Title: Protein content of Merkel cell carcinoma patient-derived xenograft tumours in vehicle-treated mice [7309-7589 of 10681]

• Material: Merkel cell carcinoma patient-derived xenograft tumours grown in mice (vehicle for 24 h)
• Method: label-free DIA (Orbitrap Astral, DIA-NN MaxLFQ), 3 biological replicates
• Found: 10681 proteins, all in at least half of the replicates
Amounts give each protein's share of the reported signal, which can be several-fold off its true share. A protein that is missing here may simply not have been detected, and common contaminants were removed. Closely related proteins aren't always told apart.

• DPF3, Zinc finger protein DPF3 [7.7 ppm]
• LZTS1, Leucine zipper putative tumor suppressor 1 [7.7 ppm]
• C9orf72, Guanine nucleotide exchange factor C9orf72 [7.7 ppm]
• DGKA, Diacylglycerol kinase alpha [7.7 ppm]
• LOXL3, Lysyl oxidase homolog 3 [7.7 ppm]
• ZNF597, Zinc finger protein 597 [7.7 ppm]
• CMTM4, CKLF-like MARVEL transmembrane domain-containing protein 4 [7.7 ppm]
• ADRA2B, Alpha-2B adrenergic receptor [7.7 ppm]
• ATXN1L, Ataxin-1-like [7.7 ppm]
• DYNC2LI1, Cytoplasmic dynein 2 light intermediate chain 1 [7.7 ppm]
• ACTBL2, Beta-actin-like protein 2 [7.7 ppm]
• ANKRD40, Ankyrin repeat domain-containing protein 40 [7.7 ppm]
• C6orf47, Uncharacterized protein C6orf47 [7.7 ppm]
• ARHGEF26, Rho guanine nucleotide exchange factor 26 [7.7 ppm]
• COQ4, Ubiquinone biosynthesis protein COQ4 homolog, mitochondrial [7.7 ppm]
• MYADM, Myeloid-associated differentiation marker [7.7 ppm]
• PNPLA4, Patatin-like phospholipase domain-containing protein 4 [7.7 ppm]
• ATG14, Beclin 1-associated autophagy-related key regulator [7.7 ppm]
• RAPH1, Ras-associated and pleckstrin homology domains-containing protein 1 [7.7 ppm]
• CYREN, Cell cycle regulator of non-homologous end joining [7.7 ppm]
• ATAD3B, ATPase family AAA domain-containing protein 3B [7.6 ppm]
• FAM177A1, Protein FAM177A1 [7.6 ppm]
• CSNK1G2, Casein kinase I isoform gamma-2 [7.6 ppm]
• CPVL, Probable serine carboxypeptidase CPVL [7.6 ppm]
• EIF2AK3, Eukaryotic translation initiation factor 2-alpha kinase 3 [7.6 ppm]
• KCTD1, BTB/POZ domain-containing protein KCTD1 [7.6 ppm]
• APBB1IP, Amyloid beta A4 precursor protein-binding family B member 1-interacting protein [7.6 ppm]
• PIGQ, Phosphatidylinositol N-acetylglucosaminyltransferase subunit Q [7.6 ppm]
• ZFP36L2, mRNA decay activator protein ZFP36L2 [7.6 ppm]
• WHR1, Winged helix repair factor 1 [7.6 ppm]
• ARID3B, AT-rich interactive domain-containing protein 3B [7.6 ppm]
• DHRS7B, Dehydrogenase/reductase SDR family member 7B [7.6 ppm]
• PFKFB3, 6-phosphofructo-2-kinase/fructose-2,6-bisphosphatase 3 [7.6 ppm]
• TARBP1, tRNA (guanosine(18)-2'-O)-methyltransferase TARBP1 [7.6 ppm]
• COL9A1, Collagen alpha-1(IX) chain [7.6 ppm]
• RXYLT1, Ribitol-5-phosphate xylosyltransferase 1 [7.6 ppm]
• PRUNE2, Protein prune homolog 2 [7.6 ppm]
• ADAM12, Disintegrin and metalloproteinase domain-containing protein 12 [7.6 ppm]
• BCLAF3, BCLAF1 and THRAP3 family member 3 [7.6 ppm]
• UTRN, Utrophin [7.6 ppm]
• PDSS2, All trans-polyprenyl-diphosphate synthase PDSS2 [7.6 ppm]
• CUL9, Cullin-9 [7.6 ppm]
• FBXL6, F-box/LRR-repeat protein 6 [7.6 ppm]
• MIF4GD, MIF4G domain-containing protein [7.5 ppm]
• AMIGO3, Amphoterin-induced protein 3 [7.5 ppm]
• FOXO3, Forkhead box protein O3 [7.5 ppm]
• NECTIN2, Nectin-2 [7.5 ppm]
• TRPS1, Zinc finger transcription factor Trps1 [7.5 ppm]
• STK16, Serine/threonine-protein kinase 16 [7.5 ppm]
• WDR83, WD repeat domain-containing protein 83 [7.5 ppm]
• ANKS6, Ankyrin repeat and SAM domain-containing protein 6 [7.5 ppm]
• TESK1, Dual specificity testis-specific protein kinase 1 [7.5 ppm]
• LAD1, Ladinin-1 [7.5 ppm]
• LTBP1, Latent-transforming growth factor beta-binding protein 1 [7.5 ppm]
• KCT2, Keratinocyte-associated transmembrane protein 2 [7.5 ppm]
• THSD7B, Thrombospondin type-1 domain-containing protein 7B [7.5 ppm]
• SPIRE1, Protein spire homolog 1 [7.5 ppm]
• SEL1L3, Protein sel-1 homolog 3 [7.5 ppm]
• NFKBIA, NF-kappa-B inhibitor alpha [7.5 ppm]
• REEP4, Receptor expression-enhancing protein 4 [7.5 ppm]
• AP1S2, AP-1 complex subunit sigma-2 [7.5 ppm]
• WDCP, WD repeat and coiled-coil-containing protein [7.5 ppm]
• ADAM15, Disintegrin and metalloproteinase domain-containing protein 15 [7.5 ppm]
• MFSD1, Lysosomal dipeptide transporter MFSD1 [7.5 ppm]
• SKOR1, SKI family transcriptional corepressor 1 [7.5 ppm]
• NDUFAF6, NADH dehydrogenase (ubiquinone) complex I, assembly factor 6 [7.5 ppm]
• ZNF660, Zinc finger protein 660 [7.5 ppm]
• NUF2, Kinetochore protein Nuf2 [7.5 ppm]
• LIFR, Leukemia inhibitory factor receptor [7.4 ppm]
• LIMD1, LIM domain-containing protein 1 [7.4 ppm]
• TAF8, Transcription initiation factor TFIID subunit 8 [7.4 ppm]
• ZNF665, Zinc finger protein 665 [7.4 ppm]
• RTN4RL1, Reticulon-4 receptor-like 1 [7.4 ppm]
• CHFR, E3 ubiquitin-protein ligase CHFR [7.4 ppm]
• APH1A, Gamma-secretase subunit APH-1A [7.4 ppm]
• WRAP73, WD repeat-containing protein WRAP73 [7.4 ppm]
• ARHGAP21, Rho GTPase-activating protein 21 [7.4 ppm]
• ABHD17A, Alpha/beta hydrolase domain-containing protein 17A [7.4 ppm]
• JUNB, Transcription factor JunB [7.4 ppm]
• KIAA1586, E3 SUMO-protein ligase KIAA1586 [7.4 ppm]
• NSG1, Neuronal vesicle trafficking-associated protein 1 [7.4 ppm]
• SLC35D3, Solute carrier family 35 member D3 [7.4 ppm]
• NUDT16, U8 snoRNA-decapping enzyme [7.4 ppm]
• NGEF, Ephexin-1 [7.4 ppm]
• BAG4, BAG family molecular chaperone regulator 4 [7.4 ppm]
• FHIP1B, FHF complex subunit HOOK-interacting protein 1B [7.4 ppm]
• IKBKB, Inhibitor of nuclear factor kappa-B kinase subunit beta [7.4 ppm]
• ZNF66, Zinc finger protein 66 [7.4 ppm]
• PRKCZ, Protein kinase C zeta type [7.4 ppm]
• ANO9, Anoctamin-9 [7.4 ppm]
• CENPS, Centromere protein S [7.4 ppm]
• DUSP3, Dual specificity protein phosphatase 3 [7.4 ppm]
• PGLYRP2, N-acetylmuramoyl-L-alanine amidase [7.4 ppm]
• DCUN1D4, DCN1-like protein 4 [7.4 ppm]
• DNAJB9, DnaJ homolog subfamily B member 9 [7.4 ppm]
• OBI1, ORC ubiquitin ligase 1 [7.3 ppm]
• ANKRD27, Ankyrin repeat domain-containing protein 27 [7.3 ppm]
• URGCP, Up-regulator of cell proliferation [7.3 ppm]
• BAHD1, Bromo adjacent homology domain-containing 1 protein [7.3 ppm]
• CRB3, Protein crumbs homolog 3 [7.3 ppm]
• VRK2, Serine/threonine-protein kinase VRK2 [7.3 ppm]
• ZDHHC4, Palmitoyltransferase ZDHHC4 [7.3 ppm]
• POC5, Centrosomal protein POC5 [7.3 ppm]
• CALB1, Calbindin [7.3 ppm]
• PLEKHO1, Pleckstrin homology domain-containing family O member 1 [7.3 ppm]
• ASPHD1, Aspartate beta-hydroxylase domain-containing protein 1 [7.3 ppm]
• CNTNAP3, Contactin-associated protein-like 3 [7.3 ppm]
• BANP, Protein BANP [7.3 ppm]
• ERCC6L, DNA excision repair protein ERCC-6-like [7.3 ppm]
• CLGN, Calmegin [7.3 ppm]
• PPP1R18, Phostensin [7.3 ppm]
• TARBP2, RISC-loading complex subunit TARBP2 [7.3 ppm]
• ESRRG, Estrogen-related receptor gamma [7.3 ppm]
• USH1G, pre-mRNA splicing regulator USH1G [7.3 ppm]
• ZNF84, Zinc finger protein 84 [7.2 ppm]
• ZFHX3, Zinc finger homeobox protein 3 [7.2 ppm]
• PLEKHG5, Pleckstrin homology domain-containing family G member 5 [7.2 ppm]
• HASPIN, Serine/threonine-protein kinase haspin [7.2 ppm]
• SMYD5, Protein-lysine N-trimethyltransferase SMYD5 [7.2 ppm]
• NCOA3, Nuclear receptor coactivator 3 [7.2 ppm]
• C1orf21, Uncharacterized protein C1orf21 [7.2 ppm]
• TNS4, Tensin-4 [7.2 ppm]
• NFKB2, Nuclear factor NF-kappa-B p100 subunit [7.2 ppm]
• TSNARE1, t-SNARE domain-containing protein 1 [7.2 ppm]
• MAPDA, N6-Methyl-AMP deaminase [7.2 ppm]
• ASNSD1, Asparagine synthetase domain-containing protein 1 [7.2 ppm]
• SIAE, Sialate O-acetylesterase [7.2 ppm]
• RASAL2, Ras GTPase-activating protein nGAP [7.2 ppm]
• TMEM168, Transmembrane protein 168 [7.2 ppm]
• NCKAP1L, Nck-associated protein 1-like [7.2 ppm]
• IQGAP3, Ras GTPase-activating-like protein IQGAP3 [7.2 ppm]
• SOCS2, Suppressor of cytokine signaling 2 [7.2 ppm]
• POT1, Protection of telomeres protein 1 [7.2 ppm]
• SLC2A4RG, SLC2A4 regulator [7.2 ppm]
• DGCR6L, Protein DGCR6L [7.2 ppm]
• PPP1R14C, Protein phosphatase 1 regulatory subunit 14C [7.2 ppm]
• TAF1C, TATA box-binding protein-associated factor RNA polymerase I subunit C [7.2 ppm]
• RBM23, Probable RNA-binding protein 23 [7.2 ppm]
• COL8A1, Collagen alpha-1(VIII) chain [7.2 ppm]
• DENND2A, DENN domain-containing protein 2A [7.2 ppm]
• GRPEL2, GrpE protein homolog 2, mitochondrial [7.2 ppm]
• MSMO1, Methylsterol monooxygenase 1 [7.2 ppm]
• RIOK3, Serine/threonine-protein kinase RIO3 [7.2 ppm]
• DYNC2I2, Cytoplasmic dynein 2 intermediate chain 2 [7.2 ppm]
• EIF2AK4, eIF-2-alpha kinase GCN2 [7.2 ppm]
• NEU3, Sialidase-3 [7.2 ppm]
• PIP4P2, Type 2 phosphatidylinositol 4,5-bisphosphate 4-phosphatase [7.2 ppm]
• ECD, Protein ecdysoneless homolog [7.2 ppm]
• DUSP14, Dual specificity protein phosphatase 14 [7.2 ppm]
• NSUN3, tRNA (cytosine(34)-C(5))-methyltransferase, mitochondrial [7.1 ppm]
• ZFYVE9, Zinc finger FYVE domain-containing protein 9 [7.1 ppm]
• CLCN3, H(+)/Cl(-) exchange transporter 3 [7.1 ppm]
• NTAQ1, Protein N-terminal glutamine amidohydrolase [7.1 ppm]
• NPPA, Natriuretic peptides A [7.1 ppm]
• ZNF431, Zinc finger protein 431 [7.1 ppm]
• CFAP36, Cilia- and flagella-associated protein 36 [7.1 ppm]
• APOBEC3C, DNA dC->dU-editing enzyme APOBEC-3C [7.1 ppm]
• SCD, Stearoyl-CoA desaturase [7.1 ppm]
• ABHD13, Protein ABHD13 [7.1 ppm]
• IRAK1, Interleukin-1 receptor-associated kinase 1 [7.1 ppm]
• SLC25A14, Brain mitochondrial carrier protein 1 [7.1 ppm]
• STK17B, Serine/threonine-protein kinase 17B [7.1 ppm]
• HEATR5A, HEAT repeat-containing protein 5A [7.1 ppm]
• SUPT20H, Transcription factor SPT20 homolog [7.1 ppm]
• SERPINE2, Glia-derived nexin [7.1 ppm]
• ZMYM5, Zinc finger MYM-type protein 5 [7.1 ppm]
• FAP, Prolyl endopeptidase FAP [7.1 ppm]
• PIGG, GPI ethanolamine phosphate transferase 2, catalytic subunit [7.1 ppm]
• H1-3, Histone H1.3 [7.1 ppm]
• TMEM18, Transmembrane protein 18 [7.1 ppm]
• NMNAT3, Nicotinamide/nicotinic acid mononucleotide adenylyltransferase 3 [7.1 ppm]
• RETREG2, Reticulophagy regulator 2 [7.1 ppm]
• COMTD1, Catechol O-methyltransferase domain-containing protein 1 [7.1 ppm]
• VPS26C, Vacuolar protein sorting-associated protein 26C [7.1 ppm]
• ELP6, Elongator complex protein 6 [7.1 ppm]
• DPT, Dermatopontin [7.1 ppm]
• COA5, Cytochrome c oxidase assembly factor 5 [7.1 ppm]
• TMEM135, Transmembrane protein 135 [7 ppm]
• MFSD9, Major facilitator superfamily domain-containing protein 9 [7 ppm]
• ZNF280C, Zinc finger protein 280C [7 ppm]
• MMP10, Stromelysin-2 [7 ppm]
• TACC2, Transforming acidic coiled-coil-containing protein 2 [7 ppm]
• ZNF501, Zinc finger protein 501 [7 ppm]
• GCHFR, GTP cyclohydrolase 1 feedback regulatory protein [7 ppm]
• WDR73, Integrator complex assembly factor WDR73 [7 ppm]
• KCNMA1, Calcium-activated potassium channel subunit alpha-1 [7 ppm]
• HCFC2, Host cell factor 2 [7 ppm]
• PCDH9, Protocadherin-9 [7 ppm]
• BCAS3, BCAS3 microtubule associated cell migration factor [7 ppm]
• MPV17L2, Mpv17-like protein 2 [7 ppm]
• INAFM2, Putative transmembrane protein INAFM2 [7 ppm]
• TNFAIP2, Tumor necrosis factor alpha-induced protein 2 [7 ppm]
• PHLPP2, PH domain leucine-rich repeat-containing protein phosphatase 2 [7 ppm]
• GPN3, GPN-loop GTPase 3 [7 ppm]
• HOXD8, Homeobox protein Hox-D8 [7 ppm]
• ANKRD44, Serine/threonine-protein phosphatase 6 regulatory ankyrin repeat subunit B [7 ppm]
• POMT1, Protein O-mannosyl-transferase 1 [7 ppm]
• MINDY1, Ubiquitin carboxyl-terminal hydrolase MINDY-1 [7 ppm]
• FGFR3, Fibroblast growth factor receptor 3 [7 ppm]
• KLHL9, Kelch-like protein 9 [7 ppm]
• HERPUD2, Homocysteine-responsive endoplasmic reticulum-resident ubiquitin-like domain member 2 protein [7 ppm]
• ZNF525, Zinc finger protein 525 [7 ppm]
• DOCK9, Dedicator of cytokinesis protein 9 [7 ppm]
• SNAPC3, snRNA-activating protein complex subunit 3 [7 ppm]
• SLC35F6, Solute carrier family 35 member F6 [7 ppm]
• YAF2, YY1-associated factor 2 [7 ppm]
• NPRL3, GATOR1 complex protein NPRL3 [7 ppm]
• AMY2A/AMY2B, Pancreatic alpha-amylase [7 ppm]
• FBH1, F-box DNA helicase 1 [7 ppm]
• ZNF584, Zinc finger protein 584 [7 ppm]
• OFD1, Centriole and centriolar satellite protein OFD1 [7 ppm]
• CADM3, Cell adhesion molecule 3 [7 ppm]
• CYTH3, Cytohesin-3 [6.9 ppm]
• CRTC2, CREB-regulated transcription coactivator 2 [6.9 ppm]
• GRAMD1A, Protein Aster-A [6.9 ppm]
• RIC8B, Chaperone Ric-8B [6.9 ppm]
• LIPT1, Lipoyl amidotransferase LIPT1, mitochondrial [6.9 ppm]
• FBXL19, F-box/LRR-repeat protein 19 [6.9 ppm]
• ARNT, Aryl hydrocarbon receptor nuclear translocator [6.9 ppm]
• NIN, Ninein [6.9 ppm]
• SIGLEC1, Sialoadhesin [6.9 ppm]
• IKBKG, NF-kappa-B essential modulator [6.9 ppm]
• SETD6, N-lysine methyltransferase SETD6 [6.9 ppm]
• TEFM, Transcription elongation factor, mitochondrial [6.9 ppm]
• TTPAL, Alpha-tocopherol transfer protein-like [6.9 ppm]
• TRADD, Tumor necrosis factor receptor type 1-associated DEATH domain protein [6.9 ppm]
• CCDC92, Coiled-coil domain-containing protein 92 [6.9 ppm]
• ABCC9, ATP-binding cassette sub-family C member 9 [6.9 ppm]
• DLGAP1, Disks large-associated protein 1 [6.9 ppm]
• SIPA1L3, Signal-induced proliferation-associated 1-like protein 3 [6.9 ppm]
• SMPDL3A, Cyclic GMP-AMP phosphodiesterase SMPDL3A [6.9 ppm]
• FZD2, Frizzled-2 [6.9 ppm]
• OXLD1, Oxidoreductase-like domain-containing protein 1 [6.9 ppm]
• SLC35B1, Solute carrier family 35 member B1 [6.9 ppm]
• POM121, Nuclear envelope pore membrane protein POM 121 [6.9 ppm]
• RASSF2, Ras association domain-containing protein 2 [6.9 ppm]
• MEGF9, Multiple epidermal growth factor-like domains protein 9 [6.9 ppm]
• CRACR2A, EF-hand calcium-binding domain-containing protein 4B [6.9 ppm]
• SDHAF2, Succinate dehydrogenase assembly factor 2, mitochondrial [6.9 ppm]
• CBLB, E3 ubiquitin-protein ligase CBL-B [6.9 ppm]
• ARHGAP31, Rho GTPase-activating protein 31 [6.9 ppm]
• MFGE8, Lactadherin [6.9 ppm]
• ADAMTSL2, ADAMTS-like protein 2 [6.9 ppm]
• RHBDD2, Rhomboid domain-containing protein 2 [6.9 ppm]
• ARG2, Arginase-2, mitochondrial [6.9 ppm]
• SDHAF1, Succinate dehydrogenase assembly factor 1, mitochondrial [6.9 ppm]
• MYSM1, Deubiquitinase MYSM1 [6.9 ppm]
• PLEKHA3, Pleckstrin homology domain-containing family A member 3 [6.8 ppm]
• GCNT2, N-acetyllactosaminide beta-1,6-N-acetylglucosaminyl-transferase [6.8 ppm]
• POLQ, DNA polymerase theta [6.8 ppm]
• VPS41, Vacuolar protein sorting-associated protein 41 homolog [6.8 ppm]
• SPOP, Speckle-type POZ protein [6.8 ppm]
• MAOA, Amine oxidase [flavin-containing] A [6.8 ppm]
• ADPRHL1, Inactive ADP-ribosyltransferase ARH2 [6.8 ppm]
• GDAP2, Ganglioside-induced differentiation-associated protein 2 [6.8 ppm]
• EMILIN3, EMILIN-3 [6.8 ppm]
• INPP5A, Inositol polyphosphate-5-phosphatase A [6.8 ppm]
• GALNT13, Polypeptide N-acetylgalactosaminyltransferase 13 [6.8 ppm]
• ACAP3, Arf-GAP with coiled-coil, ANK repeat and PH domain-containing protein 3 [6.8 ppm]
• SLC35E2B, Solute carrier family 35 member E2B [6.8 ppm]
• CLMN, Calmin [6.8 ppm]
• ITGB3, Integrin beta-3 [6.8 ppm]
• TMED1, Transmembrane emp24 domain-containing protein 1 [6.8 ppm]
• C2orf69, Mitochondrial protein C2orf69 [6.8 ppm]
• CALHM2, Calcium homeostasis modulator protein 2 [6.8 ppm]
• ANGEL2, Protein angel homolog 2 [6.8 ppm]
• TCHP, Trichoplein keratin filament-binding protein [6.8 ppm]
• COQ8B, Atypical kinase COQ8B, mitochondrial [6.8 ppm]
• RCAN1, Calcipressin-1 [6.8 ppm]
• NBR1, Next to BRCA1 gene 1 protein [6.8 ppm]
• ADAM9, Disintegrin and metalloproteinase domain-containing protein 9 [6.8 ppm]
• GRK6, G protein-coupled receptor kinase 6 [6.8 ppm]
• TMUB2, Transmembrane and ubiquitin-like domain-containing protein 2 [6.8 ppm]
• BCORL1, BCL-6 corepressor-like protein 1 [6.8 ppm]
• MLLT10, Protein AF-10 [6.8 ppm]
• ARHGAP25, Rho GTPase-activating protein 25 [6.8 ppm]
• CDC20, Cell division cycle protein 20 homolog [6.8 ppm]
• SMYD4, Protein-lysine N-methyltransferase SMYD4 [6.8 ppm]
• KBTBD4, Kelch repeat and BTB domain-containing protein 4 [6.8 ppm]
• GALNT12, Polypeptide N-acetylgalactosaminyltransferase 12 [6.8 ppm]
• NRP1, Neuropilin-1 [6.8 ppm]